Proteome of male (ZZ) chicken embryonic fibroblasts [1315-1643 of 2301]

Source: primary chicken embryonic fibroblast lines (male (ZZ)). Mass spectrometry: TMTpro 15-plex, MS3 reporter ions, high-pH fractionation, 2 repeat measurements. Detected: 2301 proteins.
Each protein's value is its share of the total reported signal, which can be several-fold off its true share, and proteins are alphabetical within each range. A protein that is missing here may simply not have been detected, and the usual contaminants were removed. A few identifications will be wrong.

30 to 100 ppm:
* phenylalanine--tRNA ligase (A0A8V0XGA7)
* Ribonucloprotein (A0A8V0Y1R2)
* submitted name: Desmin (A0A8V0YZ16)
* submitted name: AP2 associated kinase 1 (AAK1)
* Active breakpoint cluster region-related protein (ABR)
* Costars family protein ABRACL (ABRACL)
* Arf-GAP with coiled-coil, ANK repeat and PH domain-containing protein (ACAP2)
* submitted name: Acyl-CoA binding domain containing 3 (ACBD3)
* submitted name: Acyl-CoA binding domain containing 6 (ACBD6)
* SAP domain-containing protein (ACIN1)
* submitted name: Acyl-CoA thioesterase 9 (ACOT9)
* Low molecular weight phosphotyrosine protein phosphatase (ACP1)
* submitted name: Acyl-CoA synthetase bubblegum family member 2 (ACSBG2)
* Long-chain-fatty-acid--CoA ligase (ACSL1)
* ACTSB protein (ACTBL2)
* Adenosine kinase (ADK)
* Glycogen debranching enzyme (AGL)
* Adenylate kinase isoenzyme 1 (AK1)
* Adenylate kinase 4, mitochondrial (AK4)
* RAC-alpha serine/threonine-protein kinase (AKT1)
* Succinate-semialdehyde dehydrogenase (ALDH5A1)
* submitted name: Ankyrin repeat domain 13A (ANKRD13A)
* Acidic leucine-rich nuclear phosphoprotein 32 family member (ANP32A)
* Acidic leucine-rich nuclear phosphoprotein 32 family member (ANP32E)
* submitted name: Adaptor related protein complex 3 sigma 1 subunit (AP3S1)
* submitted name: Arylsulfatase B (ARSB)
* submitted name: ASPSCR1, UBX domain containing tether for SLC2A4 (ASPSCR1)
* submitted name: ATPase family AAA domain containing 1 (ATAD1)
* submitted name: ATPase family AAA domain containing 3A (ATAD3B)
* ATP synthase F1 subunit delta (ATP5D)
* ATP synthase subunit b (ATP5PB)
* V-type proton ATPase subunit a (ATP6V0A1)
* V-type proton ATPase subunit (ATP6V0D1)
* DNA helicase (ATRX)
* submitted name: BAG cochaperone 3 (BAG3)
* submitted name: BCL2 antagonist/killer 1 (BAK1)
* submitted name: BICD cargo adaptor 2 (BICD2)
* submitted name: Baculoviral IAP repeat containing 6 (BIRC6)
* submitted name: BRG1 protein (brg1)
* BRO1 domain-containing protein BROX (BROX)
* submitted name: BUB3, mitotic checkpoint protein (BUB3)
* Calcyclin-binding protein (CACYBP)
* UBZ1-type domain-containing protein (CALCOCO2)
* submitted name: Capping protein regulator and myosin 1 linker 1 (CARMIL1)
* submitted name: Cancer susceptibility candidate 4 (CASC4)
* submitted name: Coiled-coil domain containing 90B (CCDC90B)
* Tetraspanin (CD9)
* non-specific serine/threonine protein kinase (CDC42BPA)
* submitted name: CDC42 effector protein 4 (CDC42EP4)
* Cadherin-11 (CDH11)
* submitted name: Centrosomal protein 170 (CEP170)
* MICOS complex subunit MIC25 (CHCHD6)
* submitted name: Calcium homeostasis endoplasmic reticulum protein (CHERP)
* submitted name: Charged multivesicular body protein 5 (CHMP5)
* Calcineurin B homologous protein 1 (CHP1)
* Hexosyltransferase (CHSY1)
* Chloride channel CLIC-like protein 1 (CLCC1)
* Lipid scramblase CLPTM1L (CLPTM1L)
* submitted name: Caseinolytic mitochondrial matrix peptidase chaperone subunit (CLPX)
* Clathrin heavy chain (CLTCL1)
* Clustered mitochondria protein homolog (CLUH)
* 2',3'-cyclic-nucleotide 3'-phosphodiesterase (CNP)
* submitted name: Canopy FGF signaling regulator 3 (CNPY3)
* Conserved oligomeric Golgi complex subunit 1 (COG1)
* Conserved oligomeric Golgi complex subunit 5 (COG5)
* COMM domain-containing protein 1 (COMMD1)
* Coatomer subunit gamma (COPG2)
* submitted name: COP9 signalosome subunit 7A (COPS7A)
* Carboxypeptidase D (CPD)
* Adapter molecule crk (CRK)
* submitted name: CRK like proto-oncogene, adaptor protein (CRKL)
* submitted name: Casein kinase 1 alpha 1 (CSNK1A1)
* submitted name: C-terminal binding protein-like (CTBPL)
* cathepsin X (CTSZ)
* submitted name: Cullin 2 (CUL2)
* submitted name: Mitochondrial ubiquinol-cytochrome-c reductase complex core protein i (D0VX31)
* submitted name: DAB adaptor protein 2 (DAB2)
* submitted name: DAZ associated protein 1 (DAZAP1)
* ATP-dependent RNA helicase (DDX18)
* submitted name: Dehydrogenase/reductase 7 (DHRS7)
* submitted name: Diaphanous related formin 2 (DIAPH2)
* submitted name: Discs large MAGUK scaffold protein 1 (DLG1)
* Dihydrolipoyllysine-residue succinyltransferase component of 2-oxoglutarate dehydrogenase complex, mitochondrial (DLST)
* submitted name: DnaJ heat shock protein family (Hsp40) member C1 (DNAJC1)
* DnaJ homolog subfamily C member 2 (DNAJC2)
* Dolichol-phosphate mannosyltransferase subunit 1 (DPM1)
* Deoxyuridine 5'-triphosphate nucleotidohydrolase (DUT)
* submitted name: Dynein light chain LC8-type 2 (DYNLL2)
* submitted name: Ecm29 proteasome adaptor and scaffold (ECPAS)
* alpha-1,2-Mannosidase (EDEM3)
* submitted name: Eukaryotic translation initiation factor 1 (EIF1)
* Translation initiation factor eIF-2B subunit alpha (EIF2B1)
* Eukaryotic translation initiation factor 3 subunit J (EIF3J)
* submitted name: Eukaryotic translation initiation factor 4E (EIF4E)
* submitted name: Engulfment and cell motility 1 (ELMO1)
* ER membrane protein complex subunit 1 (EMC1)
* ER membrane protein complex subunit 2 (EMC2)
* submitted name: Epidermal growth factor receptor pathway substrate 15 (EPS15)
* submitted name: Extended synaptotagmin 1 (ESYT1)
* submitted name: Family with sequence similarity 114 member A1 (FAM114A1)
* submitted name: Family with sequence similarity 175 member B (FAM175B)
* submitted name: Pre-mRNA processing factor 39 (FAM179B)
* submitted name: CYFIP related Rac1 interactor B (FAM49B)
* submitted name: Formin homology 2 domain containing 1 (FHOD1)
* submitted name: FLII, actin remodeling protein (FLII)
* submitted name: Farnesyltransferase, CAAX box, alpha (FNTA)
* pre-rRNA 2'-O-ribose RNA methyltransferase FTSJ3 (FTSJ3)
* submitted name: Putative glutamine amidotransferase like class 1 domain containing 3A-like1 (GATD3AL1)
* submitted name: Golgi brefeldin A resistant guanine nucleotide exchange factor 1 (GBF1)
* glutamine--fructose-6-phosphate transaminase (isomerizing) (GFPT2)
* Gap junction protein (GJA1)
* Guanine nucleotide-binding protein G(i) subunit alpha-2 (GNAI2)
* submitted name: GNAS complex locus (GNASXL)
* Nucleolar GTP-binding protein 2 (GNL2)
* submitted name: Golgin A4 (GOLGA4)
* submitted name: Uncharacterized protein (GOLPH3)
* submitted name: G protein-coupled receptor 107 (GPR107)
* submitted name: Growth factor receptor bound protein 2 (GRB2)
* submitted name: G-rich RNA sequence binding factor 1 (GRSF1)
* [tau protein] kinase (GSK3A)
* submitted name: General transcription factor IIE subunit 1 (GTF2E1)
* submitted name: Hydroxyacyl-CoA dehydrogenase (HADH)
* submitted name: Hydroxyacylglutathione hydrolase (HAGH)
* Histone deacetylase 1 (HDAC1)
* HEAT repeat-containing protein 1 (HEATR1)
* submitted name: HECT and RLD domain containing E3 ubiquitin protein ligase 4 (HERC4)
* Hepatocyte growth factor-regulated tyrosine kinase substrate (HGS)
* 3-hydroxyisobutyrate dehydrogenase (HIBADH)
* submitted name: Histocompatibility minor 13 (HM13)
* submitted name: Heat shock protein family A (Hsp70) member 13 (HSPA13)
* submitted name: Hyperion protein, 419 kD isoform (hyperion)
* submitted name: Huntingtin interacting protein K (HYPK)
* Insulin-like growth factor 2 mRNA-binding protein 1 (IGF2BP1)
* submitted name: IKBKB interacting protein (IKBIP)
* submitted name: 3'(2'), 5'-bisphosphate nucleotidase 2 (IMPAD1)
* submitted name: Inverted formin 2 (INF2)
* submitted name: Importin 9 (IPO9)
* submitted name: Junctional adhesion molecule 3 (JAM3)
* submitted name: Protein O-glucosyltransferase 3 (KDELC2)
* submitted name: RAB11 binding and LisH domain, coiled-coil and HEAT repeat containing (KIAA1468)
* Kinesin-like protein (KIF2A)
* submitted name: Kirre like nephrin family adhesion molecule 1 (KIRREL)
* Importin subunit alpha (KPNA3)
* Ragulator complex protein LAMTOR1 (LAMTOR1)
* Legumain (LGMN)
* DNA ligase (ATP) (LIG1)
* LIM domain-containing protein (LIMS2)
* non-specific serine/threonine protein kinase (LOC101750560)
* submitted name: EH domain containing 2 (LOC107049991)
* submitted name: Prefoldin subunit 6 (LOC107050614)
* DNA-directed RNA polymerase (LOC107056305)
* Malic enzyme (LOC121108229)
* PLOD1-3-like GT domain-containing protein (LOC121108916)
* submitted name: Acyl-CoA dehydrogenase medium chain (LOC121108947)
* submitted name: Lysyl oxidase like 3 (LOXL3)
* submitted name: Lumican (LUM)
* Protein LZIC (LZIC)
* submitted name: Mitotic arrest deficient 1 like 1 (MAD1L1)
* submitted name: Microtubule associated protein 1A (MAP1A)
* submitted name: MARCKS like 1 (MARCKSL1)
* DNA replication licensing factor MCM2 (MCM2)
* LRP chaperone MESD (MESDC2)
* Methionine aminopeptidase 2 (METAP2)
* F-actin monooxygenase (MICAL2)
* Mannosyl-oligosaccharide glucosidase (MOGS)
* Protein MON2 homolog (MON2)
* submitted name: Metastasis associated 1 family member 2 (MTA2)
* submitted name: Metaxin 2 (MTX2)
* submitted name: Myosin, heavy chain 7B, cardiac muscle, beta (MYH7B)
* submitted name: Myosin IXB (MYO9B)
* Alpha-galactosidase (NAGA)
* asparagine--tRNA ligase (NARS)
* submitted name: NBAS subunit of NRZ tethering complex (NBAS)
* submitted name: Neural cell adhesion molecule 1 (NCAM1)
* submitted name: NCK associated protein 1 (NCKAP1)
* submitted name: N-myc downstream regulated 1 (NDRG1)
* NADH dehydrogenase [ubiquinone] 1 alpha subcomplex subunit 13 (NDUFA13)
* submitted name: NADH:ubiquinone oxidoreductase subunit A9 (NDUFA9)
* NADH dehydrogenase [ubiquinone] 1 beta subcomplex subunit 10 (NDUFB10)
* NADH dehydrogenase [ubiquinone] iron-sulfur protein 3, mitochondrial (NDUFS3)
* NADH dehydrogenase [ubiquinone] iron-sulfur protein 8, mitochondrial (NDUFS8)
* Ubiquitin-like protein NEDD8 (NEDD8)
* submitted name: NIMA related kinase 7 (NEK7)
* submitted name: Negative elongation factor complex member B (NELFB)
* submitted name: Uncharacterized protein (NENF)
* submitted name: Nexilin F-actin binding protein (NEXN)
* Nuclear factor 1 (NFIC)
* cysteine desulfurase (NFS1)
* submitted name: Neurolysin (NLN)
* submitted name: Nucleolar and coiled-body phosphoprotein 1 (NOLC1)
* NPC intracellular cholesterol transporter 2 (NPC2)
* submitted name: NOP2/Sun RNA methyltransferase 5 (NSUN5)
* submitted name: NUAK family kinase 1 (NUAK1)
* Oxidized purine nucleoside triphosphate hydrolase (NUDT1)
* submitted name: Nucleoporin 214 (NUP214)
* submitted name: Nucleoporin 37 (NUP37)
* submitted name: Nucleoporin 62 (NUP62)
* Nuclear pore complex protein Nup85 (NUP85)
* submitted name: Mu-calpain large subunit (O42133)
* submitted name: Calpain small subunit (O42134)
* OCIA domain-containing protein 1 (OCIAD2)
* UDP-N-acetylglucosamine--peptide N-acetylglucosaminyltransferase 110 kDa subunit (OGT)
* Dynamin-like 120 kDa protein, mitochondrial (OPA1)
* non-specific serine/threonine protein kinase (OXSR1)
* submitted name: Prolyl 3-hydroxylase family member 4 (inactive) (P3H4)
* submitted name: Poly(A) binding protein interacting protein 1 (PAIP1)
* Polysaccharide biosynthesis domain-containing protein (PBDC1)
* submitted name: PBX homeobox interacting protein 1 (PBXIP1)
* submitted name: Programmed cell death 5 (PDCD5)
* 3-phosphoinositide-dependent protein kinase 1 (PDPK1)
* submitted name: PDS5 cohesin associated factor A (PDS5A)
* submitted name: Pyridoxal dependent decarboxylase domain containing 1 (PDXDC1)
* Pyridoxal kinase (PDXK)
* submitted name: PDZ domain containing ring finger 3 (PDZRN3)
* Protein pelota homolog (PELO)
* submitted name: Phosphoglycolate phosphatase (PGP)
* submitted name: Phosphatidylinositol-5-phosphate 4-kinase type 2 alpha (PIP4K2A)
* protein kinase C (PKN2)
* submitted name: Phospholipase A2 activating protein (PLAA)
* Perilipin (PLIN4)
* submitted name: Pleiotropic regulator 1 (PLRG1)
* submitted name: Plexin B2 (PLXNB2)
* submitted name: Peptidase, mitochondrial processing subunit beta (PMPCB)
* polyribonucleotide nucleotidyltransferase (PNPT1)
* GDP-fucose protein O-fucosyltransferase 2 (POFUT2)
* DNA-directed RNA polymerases I, II, and III subunit RPABC3 (POLR2H)
* submitted name: Phosphopantothenoylcysteine synthetase (PPCS)
* Peptidyl-prolyl cis-trans isomerase E (PPIE)
* submitted name: Prolactin regulatory element binding (PREB)
* submitted name: Protein kinase AMP-activated non-catalytic subunit gamma 1 (PRKAG1)
* ribose-phosphate diphosphokinase (PRPS1L1)
* Paired mesoderm homeobox protein 1 (PRRX1)
* Proteasome subunit beta type-3 (PSMB3)
* phosphoserine phosphatase (PSPH)
* Tyrosine-protein phosphatase non-receptor type (PTPN11)
* Tyrosine-protein phosphatase non-receptor type (PTPN2)
* submitted name: Peroxidasin (PXDN)
* Queuine tRNA-ribosyltransferase accessory subunit 2 (QTRT2)
* Gag-Pol polyprotein (R4QXY1)
* submitted name: RAB31, member RAS oncogene family (RAB31)
* Rab3 GTPase-activating protein catalytic subunit (RAB3GAP1)
* submitted name: RAB GTPase activating protein 1 like (RABGAP1L)
* submitted name: Ras association (RalGDS/AF-6) and pleckstrin homology domains 1 (RAPH1)
* Histone-binding protein RBBP7 (RBBP7)
* RNA binding protein fox-1 homolog 2 (RBFOX2)
* submitted name: RNA binding motif protein 14 (RBM14)
* submitted name: RNA binding motif protein 39 (RBM23)
* submitted name: RNA binding motif protein 26 (RBM26)
* submitted name: RNA binding motif protein 8A (RBM8A)
* DRBM domain-containing protein (RCJMB04_32c1)
* Ribosomal protein/NADH dehydrogenase domain-containing protein (RCJMB04_33h2)
* RM38 protein (RCJMB04_33j23)
* RRM domain-containing protein (RCJMB04_4g4)
* Importin subunit alpha (RCJMB04_6g17)
* LanC-like protein 1 (RCJMB04_9l13)
* submitted name: Retinol dehydrogenase 11 (RDH11)
* submitted name: RHOG family member 2 (RHOG2)
* Mitochondrial Rho GTPase (RHOT2)
* E3 ubiquitin protein ligase (RNF20)
* Rho-associated protein kinase (ROCK1)
* Protein XRP2 (RP2)
* 60S ribosomal protein L14 (RPL14)
* 60S ribosomal protein L27a (RPL27A)
* submitted name: Regulation of nuclear pre-mRNA domain containing 1B (RPRD1B)
* Ras-related GTP-binding protein (RRAGC)
* submitted name: Stearoyl-CoA desaturase (SCD)
* submitted name: SEC63 homolog, protein translocation regulator (SEC63)
* submitted name: Serpin family E member 2 (SERPINE2)
* submitted name: Serpin family I member 1 (SERPINI1)
* submitted name: Small glutamine rich tetratricopeptide repeat containing beta (SGTB)
* submitted name: SH3 domain binding protein 4 (SH3BP4)
* submitted name: SKI2 subunit of superkiller complex (SKIV2L)
* submitted name: Solute carrier family 25 member 13 (SLC25A13)
* submitted name: Solute carrier family 25 member 24 (SLC25A24)
* submitted name: Solute carrier family 35 member B2 (SLC35B2)
* submitted name: Solute carrier family 38 member 1 (SLC38A1)
* submitted name: Solute carrier family 38 member 10 (SLC38A10)
* submitted name: SAFB like transcription modulator (SLTM)
* submitted name: SWI/SNF related, matrix associated, actin dependent regulator of chromatin, subfamily e, member 1 (SMARCE1)
* WD40 repeat-containing protein SMU1 (SMU1)
* E3 ubiquitin-protein ligase (SMURF2)
* U1 small nuclear ribonucleoprotein C (SNRPC)
* Small nuclear ribonucleoprotein Sm D2 (SNRPD2)
* SNW domain-containing protein 1 (SNW1)
* Sorting nexin (SNX5)
* submitted name: Spermatogenesis associated serine rich 2 (SPATS2)
* Signal peptidase complex subunit 3 (SPCS3)
* Cytospin-A (SPECC1L)
* submitted name: Spermidine synthase (SRM)
* submitted name: Serine and arginine repetitive matrix 1 (SRRM1)
* SRSF7 factor (SRSF7)
* FACT complex subunit SSRP1 (SSRP1)
* submitted name: Signal transducing adaptor molecule 2 (STAM2)
* submitted name: Starch binding domain 1 (STBD1)
* submitted name: Striatin 3 (STRN3)
* dolichyl-diphosphooligosaccharide--protein glycotransferase (STT3B)
* submitted name: Syntaxin 16 (STX16)
* submitted name: SGT1 homolog, MIS12 kinetochore complex assembly cochaperone (SUGT1)
* submitted name: Sad1 and UNC84 domain containing 1 (SUN1)
* Transcription elongation factor SPT5 (SUPT5H)
* Transgelin (TAGLN3)
* submitted name: TAO kinase 1 (TAOK1)
* submitted name: TBC1 domain family member 15 (TBC1D15)
* Tubulin-specific chaperone D (TBCD)
* submitted name: Transcription elongation regulator 1 (TCERG1)
* submitted name: Tight junction protein 2 (TJP2)
* submitted name: Thymopoietin (TMPO)
* dolichyl-phosphate-mannose--protein mannosyltransferase (TMTC3)
* submitted name: Thioredoxin related transmembrane protein 4 (TMX4)
* submitted name: Transportin 3 (TNPO3)
* submitted name: Torsin 1A interacting protein 1 (TOR1AIP1)
* submitted name: Torsin family 1 member B (TOR1B)
* submitted name: Tripartite motif containing 25 (TRIM25)
* submitted name: Thyroid hormone receptor interactor 11 (TRIP11)
* tRNA methyltransferase 10 homolog C (TRMT10C)
* submitted name: Transient receptor potential cation channel subfamily V member 2 (TRPV2)
* Tubulin beta chain (TUBB3)
* submitted name: Taxilin alpha (TXLNA)
* submitted name: UDP-N-acetylglucosamine pyrophosphorylase 1 (UAP1)
* submitted name: Ubiquitin like modifier activating enzyme 6 (UBA6)
* submitted name: Ubiquitin conjugating enzyme E2 M (UBE2M)
* submitted name: Ubiquilin 4 (UBQLN4)
* uridine/cytidine kinase (UCK2)
* submitted name: Ubiquitin specific peptidase 39 (USP39)
* Tryptophan--tRNA ligase, cytoplasmic (WARS)
* submitted name: WASH complex subunit 1 (WASHC1)
* submitted name: X-prolyl aminopeptidase 1 (XPNPEP1)
* submitted name: Exportin 7 (XPO7)
* Protein YIPF4 (YIPF4)